**Sirpa – Tyrosine-protein phosphatase non-receptor type substrate 1, Mus musculus**

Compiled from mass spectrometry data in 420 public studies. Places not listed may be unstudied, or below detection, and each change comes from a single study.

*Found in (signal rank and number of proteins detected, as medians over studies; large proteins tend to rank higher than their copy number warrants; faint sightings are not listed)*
• cortex: no. 180 of 2500 (5 studies, 110 to 340)
• dentate gyrus: no. 250 of 3800 (2 studies, 110 to 400)
• cerebral cortex: no. 320 of 4500 (15 studies, middle half 200 to 500)
• cultured microglia: no. 440 of 7000 (1 study)
• J774A.1 cells: no. 410 of 5900 (1 study)
• brain: no. 350 of 4400 (45 studies, middle half 250 to 620)
• striatum: no. 380 of 4600 (10 studies, middle half 320 to 640)
• motor cortex: no. 260 of 2100 (1 study)
• corpus callosum: no. 430 of 5100 (2 studies, 360 to 490)
• brain interstitial fluid: no. 140 of 510 (1 study)
• hippocampus: no. 390 of 4000 (45 studies, middle half 260 to 560)
• mixed forebrain culture: no. 360 of 3300 (1 study)
• blood myeloid cells: no. 500 of 6000 (1 study)
• cerebrospinal fluid: no. 270 of 1800 (5 studies, 200 to 640)
• thalamus: no. 460 of 5200 (2 studies, 430 to 490)
• medial prefrontal cortex: no. 320 of 2400 (1 study)
• hypothalamus: no. 410 of 3600 (10 studies, middle half 240 to 460)
• Hoxb8-derived neutrophils: no. 460 of 3900 (1 study)
• cerebellum: no. 460 of 3400 (11 studies, middle half 340 to 690)
• frontal cortex: no. 450 of 2800 (2 studies, 150 to 750)
• bone marrow-derived macrophages: no. 520 of 3600 (13 studies, middle half 400 to 610)
• immortalized macrophages: no. 390 of 1900 (1 study)
• nucleus accumbens: no. 370 of 1700 (4 studies, 140 to 550)
• prefrontal cortex: no. 680 of 5600 (4 studies, 290 to 4100)
• BV-2 cells: no. 730 of 6000 (5 studies, 410 to 2200)
• gonadal white adipocytes: no. 870 of 7600 (1 study)
• femur: no. 790 of 6200 (1 study)
• immortalized bone marrow-derived macrophages: no. 670 of 4400 (5 studies, 490 to 1800)
• splenic red pulp macrophages: no. 860 of 6400 (1 study)
• cultured hippocampal neurons: no. 710 of 4400 (1 study)
• hippocampal neurons: no. 950 of 7300 (2 studies, 700 to 1200)
• hippocampal CA pyramidal cell layer: no. 680 of 3800 (1 study)
• caudate putamen: no. 430 of 1500 (1 study)
• bone marrow neutrophils: no. 710 of 4000 (3 studies, 440 to 1900)
• IMG microglial cells: no. 1000 of 7700 (2 studies, 670 to 1300)
• bone marrow-derived macrophages (Mus musculus with Mycobacterium avium): no. 530 of 2100 (1 study)
• astrocytes: no. 940 of 6800 (2 studies, 720 to 1200)
• cortico-hippocampal neurons: no. 710 of 3800 (1 study)
• macrophages: no. 860 of 5500 (2 studies, 740 to 980)
• pelvis: no. 910 of 6100 (1 study)
• Hoxb8-derived macrophages: no. 850 of 5100 (2 studies, 580 to 1100)
• forearm bone: no. 970 of 6400 (1 study)
• dentate gyrus granule cell layer: no. 750 of 3700 (1 study)
• alveolar macrophages: no. 820 of 4000 (1 study)
• cerebral microvessels: no. 660 of 2300 (1 study)
• bone marrow inflammatory monocytes: no. 1200 of 6700 (1 study)
• mast cells: no. 1200 of 6600 (1 study)
• liver-recruited macrophages: no. 1000 of 4600 (1 study)
• peritoneal mast cells: no. 1000 of 4700 (1 study)
• hippocampal graft (Homo sapiens with Mus musculus): no. 1300 of 7600 (1 study)
• peritoneal macrophages: no. 1300 of 6800 (1 study)
• preosteoclasts: no. 1100 of 5600 (1 study)
• bone marrow-derived dendritic cells: no. 910 of 3200 (1 study)
• medial forebrain bundle: no. 620 of 1500 (1 study)
• monocytic MDSCs: no. 700 of 1900 (1 study)
• Purkinje cells: no. 860 of 2600 (1 study)
• peritoneal exudate cells: no. 1200 of 4700 (1 study)
• neural retina: no. 1400 of 6200 (2 studies, 1300 to 1500)
• retina: no. 1200 of 4500 (12 studies, middle half 970 to 1400)
• bronchoalveolar lavage fluid: no. 790 of 1900 (2 studies, 390 to 1200)
• lung neutrophils: no. 1200 of 4000 (2 studies, 600 to 1700)
• olfactory bulb: no. 970 of 2800 (1 study)
• GT1-7 cells: no. 1100 of 3700 (1 study)
• circle of Willis: no. 1200 of 4000 (1 study)
• kidney glomerulus: no. 1800 of 8800 (1 study)
• ventral tegmental area: no. 1100 of 3200 (1 study)
• blood plasma: no. 630 of 1100 (5 studies, 210 to 920)
• RAW264.7 cells: no. 1400 of 4900 (5 studies, 260 to 2200)
• blood serum: no. 540 of 790 (2 studies, 350 to 740)
• RAW264.7 cells (Mus musculus with Streptococcus suis): no. 1000 of 2800 (1 study)
• brainstem: no. 1400 of 5000 (2 studies, 830 to 2000)
• microglia: no. 1500 of 6000 (9 studies, middle half 1300 to 2000)
• ventral mesencephalon: no. 760 of 1500 (1 study)
• calvaria: no. 1400 of 4600 (1 study)
• lineage-negative bone marrow cells: no. 1400 of 4000 (1 study)
• cortical GFP-negative cells: no. 1300 of 3200 (1 study)
• spleen: no. 1900 of 7000 (10 studies, middle half 1400 to 2600)
• cortical neurons: no. 1700 of 5400 (6 studies, 680 to 2000)
• glomeruli: no. 2300 of 9700 (1 study)
• sciatic nerve: no. 1900 of 6400 (5 studies, 1200 to 2400)
• AML cells: no. 1800 of 5600 (1 study)
• peripheral nerve: no. 1300 of 2900 (1 study)
• B cells: no. 2100 of 7500 (1 study)
• cancer-associated fibroblasts: no. 1800 of 5500 (1 study)
• hippocampal slice culture: no. 1000 of 1800 (1 study)
• synovial fluid: no. 1100 of 2000 (1 study)
• BMA3.1A7 cells: no. 1900 of 5500 (1 study)
• podocytes: no. 1900 of 5500 (2 studies, 1400 to 2500)
• aorta: no. 1700 of 4200 (2 studies, 1600 to 1700)
• liver sinusoidal endothelial cells: no. 2100 of 6500 (1 study)
• bone marrow monocytes: no. 1700 of 4100 (1 study)
• colon: no. 2500 of 8800 (3 studies, 2300 to 6900)
• forebrain: no. 1900 of 4700 (2 studies, 200 to 3600)
• bone marrow: no. 1900 of 4400 (4 studies, 1000 to 2400)
• cecal submucosal edema: no. 1300 of 2100 (1 study)
• lung tumor: no. 2200 of 5500 (1 study)
• cortical cultures (Mus musculus with Human alphaherpesvirus 1): no. 1900 of 4100 (1 study)
• spinal cord: no. 1700 of 3400 (4 studies, 950 to 2300)
• liver endothelial cells: no. 1900 of 4100 (1 study)
• Hoxb8 progenitor cells: no. 2000 of 4800 (1 study)
• visceral adipose tissue: no. 2800 of 8700 (1 study)
• glomerulus: no. 2400 of 6200 (4 studies, 1900 to 3400)
• blood progenitor cells: no. 2900 of 8300 (1 study)
• jejunum: no. 2800 of 7600 (2 studies, 2000 to 3600)
• pulmonary artery smooth muscle cells: no. 1500 of 2200 (1 study)
• intestine: no. 2900 of 7800 (2 studies, 2600 to 3200)
• epididymal white adipose tissue: no. 2700 of 6700 (2 studies, 2400 to 3000)
• neuroblastoma tumor: no. 3000 of 8200 (2 studies, 2700 to 3400)
• tenocytes: no. 2600 of 6200 (1 study)
• primary neurons: no. 3200 of 9200 (1 study)
• cortical cultures: no. 2200 of 4200 (1 study)
• blood basophils: no. 2100 of 3700 (1 study)
• lung: no. 3000 of 6300 (13 studies, middle half 2300 to 3400)
• osteoclasts: no. 2200 of 3400 (1 study)
• dorsal root ganglion: no. 3400 of 7900 (3 studies, 2000 to 3400)
• subcutaneous adipose tissue: no. 3000 of 6200 (2 studies, 2300 to 3700)
• tendon: no. 2300 of 3600 (1 study)
• paw skin: no. 3200 of 6900 (2 studies, 2800 to 3600)
• fibroblasts: no. 3400 of 7900 (1 study)
• stomach: no. 3400 of 8000 (2 studies, 2600 to 4200)
• subcutaneous white adipose tissue: no. 3000 of 6100 (3 studies, 2100 to 3600)
• MIN6 cells: no. 3600 of 8300 (1 study)
• pancreatic epithelial cells: no. 2900 of 5400 (1 study)
• sublingual gland: no. 2500 of 3900 (1 study)
• midbrain: no. 2800 of 5100 (1 study)
• B16 cells: no. 3000 of 5600 (1 study)
• cardiomyocytes: no. 3000 of 5500 (1 study)
• pancreatic islets: no. 3500 of 7200 (4 studies, 2700 to 4000)
• small intestine: no. 3200 of 6000 (2 studies, 3100 to 3300)
• kidney tubules: no. 3200 of 6100 (2 studies)
• heart: no. 3100 of 5500 (3 studies, 2500 to 3300)
• left ventricle: no. 3000 of 5100 (2 studies)
• brain endothelial cells: no. 3600 of 7200 (1 study)
• liver: no. 3500 of 6700 (12 studies, middle half 2000 to 4200)
• embryonic fibroblasts: no. 3800 of 7400 (6 studies, 2700 to 5000)
• brown adipose tissue: no. 3600 of 6600 (2 studies, 3200 to 4000)
• spinal cord neural stem cells: no. 3300 of 5400 (1 study)
• spinal cord stem cell cultures: no. 3900 of 7700 (1 study)
• spinal cord macrophages: no. 4200 of 8400 (1 study)
• cardiac outflow tract: no. 3700 of 6200 (1 study)
• gonadal adipose tissue: no. 3700 of 6400 (1 study)
• kidney: no. 3900 of 6700 (8 studies, middle half 3700 to 4200)
• embryonic cerebral cortex: no. 3800 of 6200 (2 studies, 2800 to 4700)
• NIH-3T3 cells: no. 4100 of 6800 (1 study)
• thoracic aorta: no. 4600 of 7900 (1 study)
• N9 microglia: no. 4100 of 6300 (1 study)
• hematopoietic progenitor cells: no. 4400 of 6600 (1 study)
• ovary: no. 4900 of 7900 (1 study)
• thymus: no. 4900 of 7900 (2 studies, 4700 to 5100)
• anterior presomitic mesoderm: no. 4900 of 7800 (1 study)
• large intestine: no. 4800 of 7300 (1 study)
• somites: no. 5000 of 7800 (1 study)
• pancreas: no. 5100 of 7900 (1 study)
• posterior presomitic mesoderm: no. 5300 of 7800 (1 study)

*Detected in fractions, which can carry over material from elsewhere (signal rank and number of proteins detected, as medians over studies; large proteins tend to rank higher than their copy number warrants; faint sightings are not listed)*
• bone marrow-derived macrophages, phagosomes: no. 41 of 2100 (1 study)
• B16-F1 cells, extracellular vesicles: no. 48 of 1500 (1 study)
• M1 myeloid leukemia cells, cell surface: no. 41 of 800 (1 study)
• B16-F1R2 cells, extracellular vesicles: no. 78 of 1500 (1 study)
• COPI vesicles: no. 51 of 560 (1 study)
• embryonic fibroblasts, cell surface: no. 55 of 570 (1 study)
• brain, extracellular vesicles: no. 110 of 1700 (4 studies, 85 to 640)
• splenic dendritic cells, plasma membrane: no. 100 of 1400 (1 study)
• B16-F10 cells, extracellular vesicles: no. 110 of 1400 (2 studies, 71 to 140)
• cerebellum, synaptic membranes: no. 180 of 3000 (1 study)
• cerebral cortex, synaptosomes: no. 270 of 6400 (2 studies, 160 to 380)
• forebrain, integral membranes: no. 150 of 1900 (1 study)
• hippocampus, synaptosomes: no. 250 of 4800 (5 studies, 220 to 520)
• cerebral cortex, synaptoneurosomes: no. 270 of 5500 (2 studies, 150 to 380)
• brain, membranes: no. 260 of 3900 (3 studies, 160 to 280)
• cerebral cortex, cytosol: no. 390 of 8200 (1 study)
• hippocampus, synaptic membranes: no. 230 of 2900 (1 study)
• hippocampus, P2 membrane fraction: no. 240 of 2900 (1 study)
• prefrontal cortex, synaptic membranes: no. 260 of 3100 (1 study)
• brain, synaptoneurosomes: no. 320 of 4300 (1 study)
• RAW264.7 cells, phagosomes: no. 260 of 2800 (1 study)
• bone marrow, membranes: no. 460 of 8500 (1 study)
• hippocampus, autophagic vesicles: no. 220 of 1800 (1 study)
• brain, synaptic vesicles: no. 290 of 3100 (1 study)
• striatum, synaptic membranes: no. 310 of 2700 (2 studies, 250 to 370)
• gonadal white adipocytes, culture medium: no. 500 of 6900 (1 study)
• brain, mitochondria: no. 320 of 2700 (2 studies, 280 to 360)
• brain and spinal cord, myelin: no. 400 of 4400 (1 study)
• synaptosomes: no. 300 of 2300 (2 studies, 230 to 370)
• brain, synaptosomes: no. 270 of 1800 (1 study)
• striatum, synaptosomes: no. 570 of 7800 (1 study)
• brain, myelin: no. 270 of 1600 (1 study)
• striatum synaptosomes, synaptosomes: no. 340 of 2500 (1 study)
• cerebral cortex, synaptic membranes: no. 240 of 1100 (1 study)
• hippocampus, cytosol: no. 670 of 7800 (1 study)
• RAW264.7 cells, exosomes: no. 220 of 790 (1 study)
• embryonic stem cells, cell surface: no. 290 of 1000 (1 study)
• bone marrow-derived dendritic cells, phagosomes: no. 470 of 2300 (1 study)
• hippocampus, FACS-sorted mossy fiber synaptosomes: no. 500 of 2400 (1 study)
• MH-S cells, extracellular vesicles: no. 710 of 4300 (1 study)
• cancer-associated fibroblasts, culture medium: no. 680 of 3400 (1 study)
• spleen, integral membranes: no. 580 of 2200 (1 study)
• GT1-7 cells, light organelle pellet: no. 760 of 3500 (1 study)
• J774 macrophages, light membranes: no. 750 of 3100 (1 study)
• cortical neuron neurites, neurites: no. 930 of 4500 (1 study)
• frontal cortex, synaptosomes: no. 800 of 3000 (1 study)
• retina, membranes: no. 980 of 4200 (1 study)
• GT1-7 cells, mitochondria: no. 890 of 3400 (1 study)
• cortical neuron soma, soma: no. 1200 of 5800 (1 study)
• bone marrow neutrophils, neutrophil extracellular traps (Mus musculus with SFTS virus): no. 1100 of 4200 (1 study)
• inferior colliculus, synaptosome-enriched P2 fraction: no. 1100 of 4700 (1 study)
• bone marrow neutrophils, neutrophil extracellular traps: no. 1100 of 4600 (1 study)
• bone marrow, cytoplasm: no. 2100 of 7300 (1 study)

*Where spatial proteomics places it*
• plasma membrane: cortical neurons

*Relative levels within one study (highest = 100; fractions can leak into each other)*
• podocytes 100, mesangial cells 26
• brain 100, kidney 12, liver 10
• lung 100, spleen 29
• cultured microglia 100, BV-2 cells 42, microglia 10
• brain 100, liver 14, kidney 14
• brain 100, spleen 13, bone marrow 11, small intestine 6, down to liver 3
• dorsal spinal cord 100, sciatic nerve 45, dorsal root ganglion 18, paw skin 15
• fractions of neural stem cells: nucleus 100, whole 49, cytosol 32
• fractions of 4T1 cells: motile vesicles 100, small extracellular vesicles 26, 2800 g pellet 23, large extracellular vesicles 9, down to blebbisomes 7

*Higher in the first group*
• rapamycin vs no rapamycin, both with anti-IgM + anti-CD40 + IL-4 — primary B cells from mouse lymph nodes, activated in culture — 1.7x (n=3)
• activated vs naive — primary B cells from mouse lymph nodes — quantified only in Activated control (n=3)
• anti-CD40 (40 h) vs naive — B cells purified from lymph nodes of adult C57BL/6 mice — quantified only in CD40 (n=3)
• anti-CD40 + IL-4 (40 h) vs naive — B cells purified from lymph nodes of adult C57BL/6 mice — quantified only in CD40 + IL-4 (n=3)
• anti-IgM (40 h) vs naive — B cells purified from lymph nodes of adult C57BL/6 mice — quantified only in IgM (n=3)
• anti-IgM + anti-CD40 (40 h) vs naive — B cells purified from lymph nodes of adult C57BL/6 mice — quantified only in IgM + CD40 (n=3); this study has 2 more such comparisons
• 12 days after Trypanosoma brucei brucei infection vs before infection, in control Black mice — blood plasma of C57BL/6 (Black) mice — 2.6x (n=3)
• 12 days after Trypanosoma brucei brucei infection vs before infection, in haptoglobin-knockout mice — blood plasma of haptoglobin-knockout mice — 2.7x (n=3)
• Compound 27 Elovl1 inhibitor (5 days) vs vehicle — cytoplasmic fraction of bone marrow cells from INR leukemic mice co-cultured with bone marrow endothelial cells — 2.6x (n=3)
• aged vs postnatal day 25 — brain of mice — 1.6x (n=3)
• 4 weeks vs 1 week of age — brain of C57BL/6J mice — 4.5x (n=9)
• high-fat diet vs normal chow diet — interscapular brown adipose tissue of mice — 2.1x (n=4)
• pexidartinib (PLX3397) microglia depletion vs untreated control — cerebrospinal fluid of 3-month-old C57BL/6J mice — 2.3x (n=9)
• treated vs untreated — distal colon of mice — 2.5x (n=8)
• 96 h vs 0 h — mouse embryonic stem cell-derived gastruloids — quantified only in 96 h (n=3)
• 120 h vs 0 h — mouse embryonic stem cell-derived gastruloids — quantified only in 120 h (n=3)
• day 4 neutrophils vs day 0 progenitors, control cells — neutrophils differentiated from mouse Hoxb8 cells for 4 days vs mouse Hoxb8 cell-derived progenitors, before differentiation — 7.7x (n=3)
• Slc6a6 (TauT) knockout vs wild type — Lin-negative leukemia stem cells sorted from spleens of leukemic mice — 4.5x (n=5)
• CDAHFD vs regular chow — liver of mice — 2.4x (n=6)
• CCl4 vs olive oil control — liver of male C57BL/6 mice — 2.2x (n=3)
• hepatocyte Tsc1 knockout with RagA GTP vs wild type — livers of adult female mice after 24 h fasting — 1.6x (n=4)
• hepatocyte-specific Atg7 knockout vs control — cytoplasmic fraction of livers from 3-month-old C57BL/6 mice — 12x
• high-fat diet vs normal chow diet — liver of mice — 1.7x (n=8)
• bleomycin vs saline, in Vcan heterozygous mice — lung tissue of mice — 3.1x (n=3)
• IgE and IL-4 vs untreated — cultured primary mouse mast cells — 1.8x (n=4)
• CpG vs mock — MutuDC dendritic cell line from mouse — quantified only in CpG (n=3)
• cerulein-induced acute pancreatitis vs sham — pancreas of mice — 2.4x (n=6)
• treated vs untreated — proximal colon of mice — 9.7x (n=8)
• DMXAA (4 h) vs DMSO — serum-free conditioned medium of mouse RAW264.7 macrophage cells — 2.9x (n=3)
• Mycobacterium abscessus infection vs uninfected — microvesicles isolated from culture medium of mouse RAW 264.7 macrophages — 1.9x (n=3)
• Pkp2 conditional knockout vs control — right ventricle of mice — 1.4x (n=5)
• 14-week-old vs 4-week-old females — sciatic nerve of C57BL/6J mice — 1.6x (n=3)
• 4 weeks vs 1 week of age — spleen of C57BL/6J mice — 1.9x (n=10)
• human aromatase overexpression (AROM+) vs wild type — testis of 11-month-old male mice — quantified only in AROM+ (n=3)

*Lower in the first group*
• TLR9 ligand added vs none, in wild-type B cells stimulated with anti-IgM and anti-CD40 — splenic CD23+ B cells from mice, purified and stimulated in vitro — 15x (n=4)
• TLR9 ligand added vs none, in Rock1 knockout B cells stimulated with anti-IgM and anti-CD40 — splenic CD23+ B cells from mice, purified and stimulated in vitro — 14x (n=4)
• day 3 vs day 0 of reprogramming, CYLD-deficient — mouse embryonic fibroblasts and early iPSC colonies during reprogramming with Yamanaka factors — 2.9x (n=3)
• Coxiella burnetii infection vs uninfected — extracellular vesicles from J774 mouse macrophage cultures — 1.8x
• NPLC0393 vs no NPLC0393, both with CCl4 — liver of male C57BL/6 mice — 1.8x (n=3)
• 4 weeks vs 1 week of age — liver of C57BL/6J mice — 2.7x (n=10)
• lanifibranor (30 mg/kg, 21 days) vs vehicle — liver of female Lal-/- (lysosomal acid lipase-deficient) mice — 1.8x (n=4)
• old (24 months) vs young (3 months) — whole lung of C57BL/6 mice — quantified only in young (n=4)
• IgE and IL-33 vs untreated — cultured primary mouse mast cells — 1.5x (n=4)
• Ndufs4 knockout vs non-targeting control — allograft tumors of mouse melanoma cells grown in C57BL/6 mice — 2.4x (n=4)
• monocytic MDSC vs TAM — purified monocytic myeloid-derived suppressor cells differentiated ex vivo from bone marrow of C57BL/6 mice vs ex vivo differentiated bone marrow-derived myeloid cells of C57BL/6 mice cultured in B16F0-MCSF conditioned medium — 2.8x (n=3)
• 24 h 2D culture of primary hepatocytes vs whole liver — primary hepatocytes isolated from liver of adult male C57BL/6NTac mice and 2D-cultured vs liver of adult male C57BL/6NTac mice — quantified only in Liver (n=8)
• heat stress vs control — mouse RAW264.7 macrophage cells — 1.6x (n=3)
• IFN-γ and LPS (24 h) vs untreated — mouse RAW264.7 macrophage cell line — 4.1x (n=3, technical repeats)
• cold (5 °C) vs thermoneutral (30 °C), 3 weeks — subcutaneous white adipose tissue of male C57BL/6J mice — 1.5x (n=5)

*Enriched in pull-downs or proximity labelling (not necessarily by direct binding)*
• astrocyte TurboID pull-down vs tdTomato control pull-down, both PBS-injected — streptavidin pull-downs of biotinylated proteins from cortex of adult mice with astrocyte-specific AAV expression — 4.1x (n=3)
• astrocyte TurboID pull-down vs tdTomato control pull-down, both LPS-injected — streptavidin pull-downs of biotinylated proteins from cortex of adult mice with astrocyte-specific AAV expression — 6.3x (n=3)
• astrocyte TurboID endfoot pull-down vs tdTomato control pull-down, both LPS-injected — streptavidin pull-downs of biotinylated proteins from isolated cortical blood vessels of adult mice with astrocyte-specific AAV expression — 2.7x (n=3)
• TH-Cre;Rosa26-TurboID biotinylated-protein pull-down vs wild-type without TurboID — streptavidin pull-downs from brainstem of adult mice — 3.2x (n=3)
• light irradiation (50 mA) vs 0 mA — biotin-labeled proteins enriched from mouse cerebellum after in vivo photo-proximity labeling with GRID2 nanobody Nb381-DBF and labeling reagent 2 — 2.1x (n=2)
• Nb381-DBF (GRID2-targeted) vs MBF-COOH photosensitizer — biotin-labeled proteins enriched from mouse cerebellum after in vivo photo-proximity labeling with labeling reagent 2 — 2.3x (n=2)
• Aldh1l1-TurboID astrocyte pull-down vs no-TurboID control pull-down — streptavidin pull-downs from cortex of adult mice — 6.4x (n=5)
• anti-IgLON5 antibody-induced IgLON5 cluster proximity labeling vs control IgG labeling — primary hippocampal neurons from wild-type neonatal mice cultured to DIV12, biotinylated by antibody-guided proximity labeling — 23x (n=4)
• APEX2 labeling vs APEX2-negative control — streptavidin pull-downs from medial forebrain bundle of adult mice with APEX2 expressed in dopaminergic neurons — quantified only in MFB APEX2 (n=4)

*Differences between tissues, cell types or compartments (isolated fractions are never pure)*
• MoVes vs small EVs — extracellular vesicles from mouse 4T1 breast cancer cells — 4.2x higher (n=3)
• MoVes vs large EVs — extracellular vesicles from mouse 4T1 breast cancer cells — 9.8x higher (n=3)
• CD11b-high vs CD11b-low precursors, both from control mice — Mus musculus bone marrow monocytes — 1.9x higher (n=4)
• brain capillary fraction vs whole brain lysate — Mus musculus — 3.7x lower (n=4)
• isolated brain endothelial cells vs full brain tissue — Mus musculus — 37x lower (n=4)
• FnBPA5-positive vs FnBPA5-negative regions — Salmonella-infected cecal mucosa of adult C57BL/6 mice, laser-capture microdissected, day 3 after infection — 3x higher (n=4)
• dorsal spinal cord vs dorsal root ganglia — Mus musculus — 5.3x higher (n=6)
• kidney vs brain — Mus musculus — 8.7x lower (n=2)
• kidney vs brain — Mus musculus — 7.5x lower (n=2)
• liver vs brain — Mus musculus — 9.9x lower (n=2)
• liver vs brain — Mus musculus — 7.5x lower (n=2)
• lung vs kidney — Mus musculus — quantified only in lung (n=3)
• lung vs liver, ZT7 — Mus musculus nuclear extract — 9.5x higher (n=3)
• nucleus vs whole cell input — mouse neural stem cells — 2x higher (n=4)
• nucleus vs cytosol — mouse neural stem cells — 2.9x higher (n=4)
• pDC vs cDC1 — Mus musculus — 1.7x higher (n=4)
• podocytes vs endothelial cells — Mus musculus — quantified only in podocyte (n=5)

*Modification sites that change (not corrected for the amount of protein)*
• S406 phosphorylation (P97797): pilocarpine-induced status epilepticus vs mock treatment, both 4 h after, diazepam given to both — hippocampus of adult male C57BL/6N mice — 1.5x higher (n=4)
• S408 phosphorylation (P97797): pilocarpine-induced status epilepticus vs mock treatment, both 4 h after, diazepam given to both — hippocampus of adult male C57BL/6N mice — 1.3x higher (n=4)
• S409 phosphorylation (P97797): high KCl (56 mM, 5 min) vs low KCl (5.6 mM, 5 min) — cultured hippocampal neurons from mouse embryos (DIV21) — 2x higher (n=4)